## Danio rerio rpl11, Large ribosomal subunit protein uL5

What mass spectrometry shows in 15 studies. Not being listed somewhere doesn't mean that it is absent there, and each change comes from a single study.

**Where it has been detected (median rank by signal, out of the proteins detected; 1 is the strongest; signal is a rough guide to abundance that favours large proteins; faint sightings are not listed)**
PAC2 cells; rank 110 of 6400 (1 study)
endothelial cells; rank 83 of 2000 (1 study)
liver; rank 170 of 3000 (2 studies, 43 to 290)
larval trunk; rank 240 of 5700 (1 study)
embryo; rank 190 of 1500 (3 studies, 140 to 440)
larva; rank 250 of 1300 (1 study)
ventricle; rank 610 of 5000 (1 study)
atrium; rank 660 of 5300 (1 study)
eye; rank 610 of 2700 (1 study)
testis; rank 420 of 1100 (1 study)
telencephalon; rank 400 of 700 (1 study)
heart; rank 560 of 1200 (1 study)
sperm; rank 2100 of 4700 (1 study)

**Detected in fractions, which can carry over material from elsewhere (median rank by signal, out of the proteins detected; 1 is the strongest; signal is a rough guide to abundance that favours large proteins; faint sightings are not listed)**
lens, cortex; rank 120 of 1600 (1 study)
lens, nucleus; rank 190 of 1500 (1 study)